# Schizosaccharomyces pombe 26S proteasome regulatory subunit 8 homolog (let1) [P41836]

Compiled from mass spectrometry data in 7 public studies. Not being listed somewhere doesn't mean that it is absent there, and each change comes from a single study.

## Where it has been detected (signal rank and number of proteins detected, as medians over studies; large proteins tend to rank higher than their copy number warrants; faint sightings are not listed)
• cultured cells	no. 450 of 1800 (4 studies, 200 to 700)

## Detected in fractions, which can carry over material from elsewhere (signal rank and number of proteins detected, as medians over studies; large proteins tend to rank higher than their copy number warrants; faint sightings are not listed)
• cultured cells, culture medium	no. 660 of 2800 (1 study)

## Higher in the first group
• Schizosaccharomyces pombe whole-cell lysates; phosphate-free medium for 12 h vs before starvation: 1.4x
• Schizosaccharomyces pombe whole-cell lysates; phosphate-free medium for 24 h vs before starvation: 1.4x

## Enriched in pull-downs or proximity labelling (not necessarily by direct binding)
• anti-GFP pull-downs from Schizosaccharomyces pombe cells; Epe1ΔN150-GFP pull-down vs untagged control: 3x (n=3)